# Ndufb2 NADH dehydrogenase [ubiquinone] 1 beta subcomplex subunit 2, mitochondrial in Mus musculus

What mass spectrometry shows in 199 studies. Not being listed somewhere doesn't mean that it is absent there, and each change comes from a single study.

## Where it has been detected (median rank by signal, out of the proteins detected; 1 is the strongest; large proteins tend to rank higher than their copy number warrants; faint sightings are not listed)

- kidney tubules — no. 210 of 6100 (2 studies, 180 to 240)
- adipose tissue — no. 300 of 6500 (1 study)
- gastrocnemius muscle — no. 300 of 4100 (3 studies, 130 to 400)
- left ventricle — no. 420 of 4900 (4 studies, 130 to 1600)
- skeletal muscle fibers — no. 230 of 1200 (2 studies, 120 to 340)
- quadriceps muscle — no. 480 of 4200 (2 studies, 380 to 580)
- right ventricle — no. 540 of 4900 (3 studies, 210 to 1600)
- brown adipose tissue — no. 540 of 4300 (7 studies, 130 to 2200)
- cardiomyocytes — no. 480 of 3400 (2 studies, 230 to 720)
- skeletal muscle — no. 510 of 3800 (6 studies, 140 to 2100)
- stomach — no. 780 of 8000 (2 studies, 480 to 1100)
- cerebellum — no. 790 of 6200 (4 studies, 260 to 1500)
- kidney — no. 910 of 7100 (8 studies, middle half 380 to 1000)
- olfactory bulb — no. 670 of 3600 (1 study)
- soleus muscle — no. 660 of 3500 (4 studies, 240 to 950)
- intestinal juice — no. 220 of 360 (1 study)
- heart — no. 670 of 3400 (24 studies, middle half 390 to 1400)
- striatum — no. 900 of 4500 (5 studies, 400 to 6000)
- heart infarct border zone — no. 740 of 2900 (1 study)
- brain — no. 1000 of 5800 (20 studies, middle half 660 to 2000)
- pelvis — no. 1100 of 6100 (1 study)
- gonadal white adipocytes — no. 1200 of 7600 (1 study)
- femur — no. 1100 of 6200 (1 study)
- intestinal epithelial cells — no. 1200 of 7300 (1 study)
- hematopoietic progenitor cells — no. 1200 of 6600 (1 study)
- forearm bone — no. 1200 of 6400 (1 study)
- right atrium — no. 1200 of 5500 (2 studies, 970 to 1400)
- liver — no. 1200 of 5300 (32 studies, middle half 800 to 1800)
- subcutaneous white adipose tissue — no. 1400 of 6900 (2 studies, 1100 to 1700)
- left atrium — no. 1300 of 5300 (2 studies, 840 to 1700)
- pancreatic cancer cells — no. 1500 of 7100 (1 study)
- distal colon — no. 1400 of 6000 (1 study)
- proximal colon — no. 1400 of 5900 (1 study)
- pancreas — no. 1600 of 7400 (2 studies, 1500 to 1700)
- cortex — no. 940 of 2500 (1 study)
- epididymal white adipose tissue — no. 1600 of 6700 (2 studies, 1300 to 1800)
- paw skin — no. 1600 of 6900 (2 studies, 1600 to 1700)
- dorsal root ganglion — no. 1900 of 8800 (2 studies, 1400 to 2400)
- hippocampus — no. 1300 of 3900 (17 studies, middle half 1000 to 1700)
- hepatocytes — no. 1500 of 5300 (2 studies, 550 to 2500)
- rectus femoris muscle — no. 1100 of 2700 (1 study)
- brain endothelial cells — no. 1400 of 4300 (3 studies, 1300 to 1700)
- ileum — no. 1700 of 6100 (1 study)
- cardiac outflow tract — no. 1800 of 6200 (1 study)
- thymus — no. 2200 of 7900 (2 studies, 1400 to 3000)
- heart left ventricle — no. 1300 of 2900 (3 studies, 970 to 1500)
- extensor digitorum longus muscle — no. 1000 of 1600 (1 study)
- kidney glomerulus — no. 2500 of 8800 (1 study)
- sciatic nerve — no. 2300 of 7000 (3 studies, 2100 to 3000)
- jejunum — no. 2100 of 5400 (3 studies, 1700 to 5400)
- microglia — no. 2300 of 6100 (6 studies, 1200 to 3400)
- hepatoma cells — no. 2800 of 8600 (1 study)
- astrocytes — no. 2500 of 6400 (2 studies, 2000 to 2900)
- intestinal organoids — no. 2300 of 5300 (2 studies, 1800 to 2700)
- lung — no. 2600 of 6600 (5 studies, 1100 to 4000)
- corpus callosum — no. 2200 of 4500 (1 study)
- blastocyst — no. 2400 of 5200 (2 studies, 1100 to 3600)
- colon — no. 3100 of 8700 (2 studies, 1500 to 4700)
- submandibular gland — no. 2200 of 3900 (1 study)
- spinal cord macrophages — no. 3300 of 8400 (1 study)
- prefrontal cortex — no. 2800 of 5700 (2 studies, 2700 to 2900)
- embryonic stem cells — no. 3200 of 7200 (2 studies, 2400 to 3900)
- back skin — no. 2300 of 3600 (1 study)
- embryonic fibroblasts — no. 3300 of 6600 (4 studies, 1500 to 3800)
- testis — no. 3700 of 8600 (1 study)
- forebrain — no. 4200 of 7600 (1 study)
- MutuDC cells — no. 3500 of 5200 (1 study)
- spleen — no. 4400 of 8100 (5 studies, 1200 to 5300)
- subcutaneous adipose tissue — no. 4700 of 8700 (1 study)
- somites — no. 4500 of 7500 (1 study)
- visceral adipose tissue — no. 4900 of 8700 (1 study)
- posterior presomitic mesoderm — no. 4500 of 7400 (1 study)
- anterior presomitic mesoderm — no. 4700 of 7500 (1 study)
- thalamus — no. 5700 of 8800 (1 study)

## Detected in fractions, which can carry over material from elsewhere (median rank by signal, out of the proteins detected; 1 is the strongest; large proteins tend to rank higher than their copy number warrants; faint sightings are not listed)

- heart, membranes — no. 120 of 2700 (1 study)
- brain, mitochondria — no. 100 of 1900 (1 study)
- heart, mitochondria — no. 160 of 1200 (8 studies, middle half 120 to 220)
- brown adipose tissue, mitochondria — no. 260 of 1300 (2 studies, 210 to 300)
- skeletal muscle, soluble fraction — no. 420 of 3100 (1 study)
- striatum, synaptic membranes — no. 430 of 3000 (1 study)
- hippocampus, synaptic membranes — no. 490 of 2900 (1 study)
- hippocampus, synaptosomes — no. 670 of 5000 (1 study)
- brown adipocytes, mitochondria — no. 540 of 3200 (1 study)
- prefrontal cortex, synaptic membranes — no. 530 of 3100 (1 study)
- cerebellum, synaptic membranes — no. 670 of 3000 (1 study)
- GT1-7 cells, mitochondria — no. 810 of 3400 (1 study)
- kidney, nuclear extract — no. 1200 of 7200 (1 study)
- liver, membranes — no. 940 of 3500 (1 study)
- GT1-7 cells, light organelle pellet — no. 1000 of 3500 (1 study)
- bone marrow, membranes — no. 2300 of 8500 (1 study)
- cerebral cortex, synaptoneurosomes — no. 2300 of 8600 (1 study)

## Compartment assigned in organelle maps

- mitochondrion — liver

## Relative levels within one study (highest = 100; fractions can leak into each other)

- kidney 100, lung 66
- kidney 100, liver 66, brain 47
- dorsal spinal cord 100, dorsal root ganglion 38, paw skin 29, sciatic nerve 19
- fractions of 4T1 cells: motile vesicles 100, blebbisomes 67, 2800 g pellet 44, large extracellular vesicles 11

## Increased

- brain of C57BL/6J mice | 4 weeks vs 1 week of age | 2.9× (n=9)
- mini-gut organoids grown from mouse Lgr5+ intestinal stem cells in Matrigel | differentiated enterocyte-like state (Wnt inhibition with IWP-2) vs crypt-like state (Wnt stimulation with CHIR99021) | 1.6× (n=3)
- mini-gut organoids grown in Matrigel from mouse Lgr5+ intestinal stem cells | differentiated (Wnt inhibition, IWP-2) vs crypt-like (Wnt stimulation, CHIR99021) | 1.6× (n=3)
- kidney of adult male C57Bl6 mice | 30% caloric restriction vs ad libitum feeding, both with vehicle | quantified only in restriction + vehicle (n=5)
- kidney of C57BL/6J mice | 4 weeks vs 1 week of age | 2.7× (n=10)
- liver of mice | HPRT1 DsiRNA lipid nanoparticles vs no lipid nanoparticles, LDLR knockout | 2.5× (n=3)
- quiescent primary lung fibroblasts from mice, grown to confluence in culture | 32 °C vs 37 °C, both in 350 mOsm/l medium | 1.3× (n=2)
- primary hepatocytes isolated from liver of adult male C57BL/6NTac mice and 2D-cultured vs liver of adult male C57BL/6NTac mice | 24 h 2D culture of primary hepatocytes vs whole liver | 3.8× (n=8)
- striatum of mice | R6/2 vs non-carrier, both with astrocyte-targeted ZFP | 1.8× (n=3)
- subcutaneous white adipose tissue of male C57BL/6J mice | cold (5 °C) vs thermoneutral (30 °C), 3 weeks | 4.8× (n=5)

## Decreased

- Percoll-purified mitochondria from hearts of mice | Polrmt knockout vs control | 5× (n=9)
- Percoll-purified mitochondria from hearts of mice | Mterf4 knockout vs control | quantified only in Mterf4 control (n=4)
- heart tissue of mice | Barth syndrome model vs wild type, both given solvent | 5.5× (n=3)
- hearts of mice | Rbm20-R636Q homozygous (DCM) vs wild type, both given PBS | 1.5× (n=4)
- liver of adult mice fed a high-fat, high-fructose, high-cholesterol (HFFC) diet | arachidonic acid-rich ARASCO oil diet vs standard HFFC diet, in Faah S268D knock-in mice | 1.5× (n=7)
- liver of adult male CD2F1 mice | C26 tumour-bearing cachexia vs PBS control, both vehicle-treated | 1.6× (n=4)
- right ventricle of mice | Pkp2 conditional knockout vs control | 3× (n=5)
- right ventricle of adult mice | chronic hypoxia vs standard chow diet (normoxia) | 1.6× (n=4)
- laser-microdissected type I fibers of soleus and tibialis anterior muscle from mice | homozygous R349P desmin knock-in vs wild type, type I fibers | 1.9× (n=3)

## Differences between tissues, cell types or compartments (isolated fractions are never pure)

- extracellular vesicles from mouse 4T1 breast cancer cells | MoVes vs small EVs | quantified only in MoVes (n=3)
- extracellular vesicles from mouse 4T1 breast cancer cells | MoVes vs large EVs | 7.4× higher (n=3)
- Mus musculus brain | MDVs vs parental mitochondria, PINK1 wild-type | 6.4× higher (n=3)
- Mus musculus brain | MDVs vs parental mitochondria, PINK1 knockout | 6× higher (n=3)
- Mus musculus | dorsal spinal cord vs dorsal root ganglia | 2.6× higher (n=6)
- Mus musculus mitochondria | heart vs brown adipose tissue | 2.4× higher (n=5)
- Mus musculus | kidney vs brain | 2.1× higher (n=2)
- Mus musculus nuclear extract | kidney vs liver, ZT4 | 2.5× higher (n=3)
- Mus musculus nuclear extract | kidney vs liver, ZT7 | 7.2× higher (n=3)
- Mus musculus mitochondria | liver vs heart | 3.9× lower (n=5)
- Mus musculus | liver vs brain | 1.4× higher (n=2)
- Mus musculus | lung vs kidney | 1.7× lower (n=3)
- mouse neural stem cells | nucleus vs cytosol | 2.3× higher (n=4)
- Mus musculus | epithelial cell-enriched fraction vs whole jejunum tissue | 1.8× higher (n=9)